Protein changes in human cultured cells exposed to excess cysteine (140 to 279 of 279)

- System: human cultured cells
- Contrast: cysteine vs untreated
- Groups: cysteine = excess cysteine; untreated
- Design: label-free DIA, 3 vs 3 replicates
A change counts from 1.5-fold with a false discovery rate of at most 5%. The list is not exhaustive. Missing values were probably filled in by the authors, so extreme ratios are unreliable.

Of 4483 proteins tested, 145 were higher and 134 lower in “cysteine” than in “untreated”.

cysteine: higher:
PRC1 (Protein regulator of cytokinesis 1): 1.7x, 3/3 agree, q=0.0002; HNRNPC (Heterogeneous nuclear ribonucleoproteins C1/C2): 1.7x, 3/3 agree, q=0.0003; VDAC2 (Non-selective voltage-gated ion channel VDAC2): 1.7x, 3/3 agree, q=0.003; VIRMA (Protein virilizer homolog): 1.7x, 3/3 agree, q=0.0009; LENG8 (Leukocyte receptor cluster member 8): 1.7x, 3/3 agree, q=0.0009; HNRNPA3 (Heterogeneous nuclear ribonucleoprotein A3): 1.7x, 3/3 agree, q=0.0004; DDX27 (Probable ATP-dependent RNA helicase DDX27): 1.7x, 3/3 agree, q=8e-05; HNRNPA0 (Heterogeneous nuclear ribonucleoprotein A0): 1.7x, 3/3 agree, q=6e-05; KIF22 (Kinesin-like protein KIF22): 1.7x, 3/3 agree, q=0.0008; FMR1 (Fragile X messenger ribonucleoprotein 1): 1.7x, 3/3 agree, q=0.0002; VDAC3 (Non-selective voltage-gated ion channel VDAC3): 1.7x, 3/3 agree, q=0.003; BCLAF1 (Bcl-2-associated transcription factor 1): 1.7x, 3/3 agree, q=6e-05; HNRNPUL2 (Heterogeneous nuclear ribonucleoprotein U-like protein 2): 1.7x, 3/3 agree, q=0.0009; FXR2 (FMR1 autosomal homolog 2): 1.7x, 3/3 agree, q=0.0002; UTP15 (U3 small nucleolar RNA-associated protein 15 homolog): 1.7x, 3/3 agree, q=0.003; RSL1D1 (Ribosomal L1 domain-containing protein 1): 1.7x, 3/3 agree, q=0.0004; CMSS1 (Protein CMSS1): 1.7x, 3/3 agree, q=0.0001; NUSAP1 (Nucleolar and spindle-associated protein 1): 1.7x, 3/3 agree, q=0.0008; SUGP2 (SURP and G-patch domain-containing protein 2): 1.7x, 3/3 agree, q=0.001; RFX5 (DNA-binding protein RFX5): 1.7x, 3/3 agree, q=0.001; PARP2 (Poly [ADP-ribose] polymerase 2): 1.7x, 3/3 agree, q=0.0007; HP1BP3 (Heterochromatin protein 1-binding protein 3): 1.7x, 3/3 agree, q=6e-05; TRA2B (Transformer-2 protein homolog beta): 1.7x, 3/3 agree, q=0.0005; RBM34 (RNA-binding protein 34): 1.6x, 3/3 agree, q=0.006; TOMM5 (Mitochondrial import receptor subunit TOM5 homolog): 1.6x, 3/3 agree, q=0.008; HNRNPA2B1 (Heterogeneous nuclear ribonucleoproteins A2/B1): 1.6x, 3/3 agree, q=0.0005; TES (Testin): 1.6x, 3/3 agree, q=3e-05; AGL (Glycogen debranching enzyme): 1.6x, 3/3 agree, q=0.0003; TOMM40 (Mitochondrial import receptor subunit TOM40 homolog): 1.6x, 3/3 agree, q=0.01.
ZCCHC3 (Zinc finger CCHC domain-containing protein 3): 1.6x, 3/3 agree, q=0.0004; SON (Protein SON): 1.6x, 3/3 agree, q=0.0003; RPRD1B (Regulation of nuclear pre-mRNA domain-containing protein 1B): 1.6x, 3/3 agree, q=0.0001; REPIN1 (DNA-binding protein REPIN1): 1.6x, 3/3 agree, q=0.01; MATR3 (Matrin-3): 1.6x, 3/3 agree, q=0.0004; RBMX (RNA-binding motif protein, X chromosome): 1.6x, 3/3 agree, q=0.0003; ANLN (Anillin): 1.6x, 3/3 agree, q=0.0004; ZFR (Zinc finger RNA-binding protein): 1.6x, 3/3 agree, q=0.0005; CHCHD3 (MICOS complex subunit MIC19): 1.6x, 3/3 agree, q=0.0005; NFX1 (Transcriptional repressor NF-X1): 1.6x, 3/3 agree, q=0.001; RBM15 (RNA-binding protein 15): 1.6x, 3/3 agree, q=0.0005; RBM14 (RNA-binding protein 14): 1.6x, 3/3 agree, q=0.0003; UTP20 (Small subunit processome component 20 homolog): 1.6x, 3/3 agree, q=0.02; SRSF7 (Serine/arginine-rich splicing factor 7): 1.6x, 3/3 agree, q=0.0005; PPIG (Peptidyl-prolyl cis-trans isomerase G): 1.6x, 3/3 agree, q=0.0002; IGF2BP2 (Insulin-like growth factor 2 mRNA-binding protein 2): 1.6x, 3/3 agree, q=6e-05; HNRNPR (Heterogeneous nuclear ribonucleoprotein R): 1.6x, 3/3 agree, q=0.0001; RPRD2 (Regulation of nuclear pre-mRNA domain-containing protein 2): 1.6x, 3/3 agree, q=0.01; CHAF1B (Chromatin assembly factor 1 subunit B): 1.6x, 3/3 agree, q=0.0004; LIG3 (DNA ligase 3): 1.6x, 3/3 agree, q=9e-05; H4C1 (Histone H4): 1.6x, 3/3 agree, q=2e-05; IVNS1ABP (Influenza virus NS1A-binding protein): 1.6x, 3/3 agree, q=0.0003; ZNF503 (Zinc finger protein 503): 1.6x, 3/3 agree, q=0.0007; RALY (RNA-binding protein Raly): 1.6x, 3/3 agree, q=0.003; ZNF787 (Zinc finger protein 787): 1.6x, 3/3 agree, q=0.02; KRI1 (Protein KRI1 homolog): 1.5x, 3/3 agree, q=0.0008; TOMM7 (Mitochondrial import receptor subunit TOM7 homolog): 1.5x, 3/3 agree, q=0.02; POLR1G (DNA-directed RNA polymerase I subunit RPA34): 1.5x, 3/3 agree, q=0.003; KRR1 (KRR1 small subunit processome component homolog): 1.5x, 3/3 agree, q=0.03.
GAR1 (H/ACA ribonucleoprotein complex subunit 1): 1.5x, 3/3 agree, q=0.001; HNRNPU (Heterogeneous nuclear ribonucleoprotein U): 1.5x, 3/3 agree, q=0.0002; DDX21 (Nucleolar RNA helicase 2): 1.5x, 3/3 agree, q=0.0002; CHEK2 (Serine/threonine-protein kinase Chk2): 1.5x, 3/3 agree, q=0.02; CDC40 (Pre-mRNA-processing factor 17): 1.5x, 3/3 agree, q=0.003; HIRIP3 (HIRA-interacting protein 3): 1.5x, 3/3 agree, q=0.0002; EBNA1BP2 (Probable rRNA-processing protein EBP2): 1.5x, 3/3 agree, q=0.002; SEC24D (Protein transport protein Sec24D): 1.5x, 3/3 agree, q=0.001; ZNF768 (Zinc finger protein 768): 1.5x, 3/3 agree, q=0.0001; CDC16 (Cell division cycle protein 16 homolog): 1.5x, 3/3 agree, q=0.004; ZC3H13 (Zinc finger CCCH domain-containing protein 13): 1.5x, 3/3 agree, q=0.002; IGF2BP3 (Insulin-like growth factor 2 mRNA-binding protein 3): 1.5x, 3/3 agree, q=3e-05; RPL7L1 (Ribosomal protein uL30-like): 1.5x, 3/3 agree, q=0.009; ECT2 (Protein ECT2): 1.5x, 3/3 agree, q=0.003; HNRNPA1 (Heterogeneous nuclear ribonucleoprotein A1): 1.5x, 3/3 agree, q=0.001; FUS (RNA-binding protein FUS): 1.5x, 3/3 agree, q=0.0007; ACY1 (Aminoacylase-1): 1.5x, 3/3 agree, q=0.002; MAGEB2 (Melanoma-associated antigen B2): 1.5x, 3/3 agree, q=0.001.

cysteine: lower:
CHDH (Choline dehydrogenase, mitochondrial): 1.7x, 3/3 agree, q=0.004; ZFAND6 (AN1-type zinc finger protein 6): 1.7x, 3/3 agree, q=0.006; P3H3 (Prolyl 3-hydroxylase 3): 1.7x, 3/3 agree, q=0.007; TCAF1 (TRPM8 channel-associated factor 1): 1.7x, 3/3 agree, q=0.0002; TRIM26 (Tripartite motif-containing protein 26): 1.7x, 3/3 agree, q=0.003; GM2A (Ganglioside GM2 activator): 1.7x, 3/3 agree, q=0.0001; LZTR1 (Leucine-zipper-like transcriptional regulator 1): 1.7x, 3/3 agree, q=0.003; EDRF1 (Erythroid differentiation-related factor 1): 1.7x, 3/3 agree, q=0.0005; GPRIN1 (G protein-regulated inducer of neurite outgrowth 1): 1.7x, 3/3 agree, q=0.002; LAMB1 (Laminin subunit beta-1): 1.7x, 3/3 agree, q=0.0002; HLA-A (HLA class I histocompatibility antigen, A alpha chain): 1.7x, 3/3 agree, q=0.0004; ECD (Protein ecdysoneless homolog): 1.7x, 3/3 agree, q=0.0002; PEPD (Xaa-Pro dipeptidase): 1.7x, 3/3 agree, q=3e-05; TRAPPC2L (Trafficking protein particle complex subunit 2-like protein): 1.7x, 3/3 agree, q=0.0006; NME4 (Nucleoside diphosphate kinase, mitochondrial): 1.7x, 3/3 agree, q=0.001; NUP133 (Nuclear pore complex protein Nup133): 1.7x, 3/3 agree, q=0.0006; TRMU (Mitochondrial tRNA-specific 2-thiouridylase 1): 1.7x, 3/3 agree, q=0.0005; CEP55 (Centrosomal protein of 55 kDa): 1.7x, 3/3 agree, q=0.0003; PPP2R5E (Serine/threonine-protein phosphatase 2A 56 kDa regulatory subunit epsilon isoform): 1.7x, 3/3 agree, q=0.0005; LMNB2 (Lamin-B2): 1.7x, 3/3 agree, q=0.0004; NDUFS1 (NADH-ubiquinone oxidoreductase 75 kDa subunit, mitochondrial): 1.7x, 3/3 agree, q=0.001; LSR (Lipolysis-stimulated lipoprotein receptor): 1.7x, 3/3 agree, q=0.0004; ATP2C1 (Calcium-transporting ATPase type 2C member 1): 1.6x, 3/3 agree, q=0.006; PSRC1 (Proline/serine-rich coiled-coil protein 1): 1.6x, 3/3 agree, q=0.001; CTSA (Lysosomal protective protein): 1.6x, 3/3 agree, q=0.0006; FKBP10 (Peptidyl-prolyl cis-trans isomerase FKBP10): 1.6x, 3/3 agree, q=3e-05; DDT (D-dopachrome decarboxylase): 1.6x, 3/3 agree, q=0.03; QSOX2 (Sulfhydryl oxidase 2): 1.6x, 3/3 agree, q=0.002.
GTPBP6 (Putative GTP-binding protein 6): 1.6x, 3/3 agree, q=0.003; COQ8B (Atypical kinase COQ8B, mitochondrial): 1.6x, 3/3 agree, q=0.003; MAN2B1 (Lysosomal alpha-mannosidase): 1.6x, 3/3 agree, q=0.001; THNSL1 (Threonine synthase-like 1): 1.6x, 3/3 agree, q=0.0008; JAK1 (Tyrosine-protein kinase JAK1): 1.6x, 3/3 agree, q=0.001; ENPP1 (Ectonucleotide pyrophosphatase/phosphodiesterase family member 1): 1.6x, 3/3 agree, q=0.001; CNNM3 (Metal transporter CNNM3): 1.6x, 3/3 agree, q=0.0003; LAMC1 (Laminin subunit gamma-1): 1.6x, 3/3 agree, q=0.0005; ISYNA1 (Inositol-3-phosphate synthase 1): 1.6x, 3/3 agree, q=0.006; NDUFA2 (NADH dehydrogenase [ubiquinone] 1 alpha subcomplex subunit 2): 1.6x, 3/3 agree, q=0.001; COA4 (Cytochrome c oxidase assembly factor 4 homolog, mitochondrial): 1.6x, 3/3 agree, q=0.0002; COMMD9 (COMM domain-containing protein 9): 1.6x, 3/3 agree, q=0.001; MTG1 (Mitochondrial ribosome-associated GTPase 1): 1.6x, 3/3 agree, q=0.004; BCOR (BCL-6 corepressor): 1.6x, 3/3 agree, q=0.003; TYW1 (S-adenosyl-L-methionine-dependent tRNA 4-demethylwyosine synthase TYW1): 1.6x, 3/3 agree, q=0.004; TMX2 (Thioredoxin-related transmembrane protein 2): 1.6x, 3/3 agree, q=0.0003; SCD (Stearoyl-CoA desaturase): 1.6x, 3/3 agree, q=0.004; LIPA (Lysosomal acid lipase/cholesteryl ester hydrolase): 1.6x, 3/3 agree, q=0.0003; ATP6AP2 (Renin receptor): 1.6x, 3/3 agree, q=0.0005; EXO1 (Exonuclease 1): 1.6x, 3/3 agree, q=0.002; PFDN5 (Prefoldin subunit 5): 1.6x, 3/3 agree, q=0.0008; OCLN (Occludin): 1.6x, 3/3 agree, q=0.01; FKBP7 (Peptidyl-prolyl cis-trans isomerase FKBP7): 1.5x, 3/3 agree, q=0.0002; RAD18 (E3 ubiquitin-protein ligase RAD18): 1.5x, 3/3 agree, q=0.003; MRPS21 (Small ribosomal subunit protein bS21m): 1.5x, 3/3 agree, q=0.001; CLPTM1 (Putative lipid scramblase CLPTM1): 1.5x, 3/3 agree, q=0.0001; MTHFR (Methylenetetrahydrofolate reductase (NADPH)): 1.5x, 3/3 agree, q=0.003; TMT1A (Thiol S-methyltransferase TMT1A): 1.5x, 3/3 agree, q=0.004.
TMLHE (Trimethyllysine dioxygenase, mitochondrial): 1.5x, 3/3 agree, q=0.0005; CTSD (Cathepsin D): 1.5x, 3/3 agree, q=0.0002; GLDC (Glycine dehydrogenase (decarboxylating), mitochondrial): 1.5x, 3/3 agree, q=0.005; AAMDC (Mth938 domain-containing protein): 1.5x, 3/3 agree, q=0.0004; NDUFA3 (NADH dehydrogenase [ubiquinone] 1 alpha subcomplex subunit 3): 1.5x, 3/3 agree, q=0.003; ANKMY2 (Ankyrin repeat and MYND domain-containing protein 2): 1.5x, 3/3 agree, q=0.03; ITGA6 (Integrin alpha-6): 1.5x, 3/3 agree, q=0.001; MMACHC (Cyanocobalamin reductase / alkylcobalamin dealkylase): 1.5x, 3/3 agree, q=0.003.